PC 39:5

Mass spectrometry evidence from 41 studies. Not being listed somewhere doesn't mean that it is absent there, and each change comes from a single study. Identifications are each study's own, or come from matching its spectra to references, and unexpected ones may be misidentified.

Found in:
* blood plasma (Homo sapiens); 5 studies
* blood plasma (Mus musculus); 4 studies
* kidney (Mus musculus); 3 studies
* heart (Mus musculus); 3 studies
* blood serum (Homo sapiens); 2 studies
* brain (Mus musculus); 2 studies
* skeletal muscle (Mus musculus); 2 studies
* sciatic nerve (Mus musculus); 2 studies
* liver (Mus musculus); 2 studies
* basal ganglia (Mus musculus); 2 studies
* cerebellum (Mus musculus); 2 studies
* cerebral cortex (Mus musculus); 2 studies
* hippocampus (Mus musculus); 2 studies
* hypothalamus (Mus musculus); 2 studies
* medulla (Mus musculus); 2 studies
* midbrain (Mus musculus); 2 studies
* olfactory bulb (Mus musculus); 2 studies
* pons (Mus musculus); 2 studies
* thalamus (Mus musculus); 2 studies
* blood plasma (Rattus norvegicus); 2 studies
* blood plasma (Canis lupus familiaris); 1 study
* skeletal muscle (Danio rerio); 1 study
* Huh7 cells (Homo sapiens); 1 study
* GSC 8-11 cells (Homo sapiens); 1 study
* skeletal muscle (Homo sapiens); 1 study
* muscle (Homo sapiens); 1 study
* prostate (Homo sapiens); 1 study
* 22Rv1 cells (Homo sapiens); 1 study
* A375 cells (Homo sapiens); 1 study
* MIA PaCa-2 cells (Homo sapiens); 1 study
* blood (Homo sapiens); 1 study
* HT-1080 cells (Homo sapiens); 1 study
* adrenal gland (Mus musculus); 1 study
* brown adipose tissue (Mus musculus); 1 study
* ear skin (Mus musculus); 1 study
* feces (Mus musculus); 1 study
* small intestine (Mus musculus); 1 study
* testis (Mus musculus); 1 study
* white adipose tissue (Mus musculus); 1 study
* retina (Mus musculus); 1 study
* lung airways (Mus musculus); 1 study
* adipose tissue (Mus musculus); 1 study
* lung (Mus musculus); 1 study
* heart ventricle (Mus musculus); 1 study
* mPDAC1 cells (Mus musculus); 1 study
* pancreatic cancer cells (Mus musculus); 1 study
* supraspinatus muscle (Rattus norvegicus); 1 study
* colon (Rattus norvegicus); 1 study
* intestinal neoplasm (Rattus norvegicus); 1 study
* blood serum (Rattus norvegicus); 1 study
* hippocampus (Rattus norvegicus); 1 study
* gastrocnemius muscle (Rattus norvegicus); 1 study
* heart (Rattus norvegicus); 1 study
* kidney (Rattus norvegicus); 1 study
* lung (Rattus norvegicus); 1 study
* liver (Rattus norvegicus); 1 study

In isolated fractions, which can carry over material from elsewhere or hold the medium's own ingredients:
* skeletal muscle, mitochondria (Homo sapiens); 1 study
* kidney cortex, mitochondria (Rattus norvegicus); 1 study

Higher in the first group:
* KrasG12D; Trp53-null mouse pancreatic ductal adenocarcinoma cells (mPDAC1) cultured in TIFM supplemented with 1.149 mM arginine vs KrasG12D; Trp53-null mouse pancreatic ductal adenocarcinoma cells (mPDAC1) cultured in TIFM | arginine supplementation (1.149 mM) vs none, in TIFM with lipid-replete serum | 2.5× (n=3)

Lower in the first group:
* blood plasma of fasted adult Beagle dogs in the prednisolone study | prednisolone (3 days) vs before treatment | 1.8× (n=8)
* blood plasma of fasted adult Beagle dogs in the tetracosactide study | tetracosactide (25 weeks) vs before treatment | 2.5× (n=6)
* blood plasma of 26-week-old female mice | alkylglycerol diet vs standard chow, in dilated cardiomyopathy | 1.8× (n=7)
* blood plasma of 26-week-old female mice | alkylglycerol diet vs standard chow, in non-transgenic mice | 1.8× (n=11)
* liver of female fat-1 transgenic mice fed a high-fat diet | ethanol binge (5 g/kg, 9 h) vs saline, fat-1 mice on a high-fat diet | 1.7× (n=7)
* left supraspinatus muscle of rats | 10 days after rotator cuff tear vs before tear | 2× (n=5)
* left supraspinatus muscle of rats | 30 days after rotator cuff tear vs before tear | 2.5× (n=5)
* left supraspinatus muscle of rats | 60 days after rotator cuff tear vs before tear | 2.1× (n=5)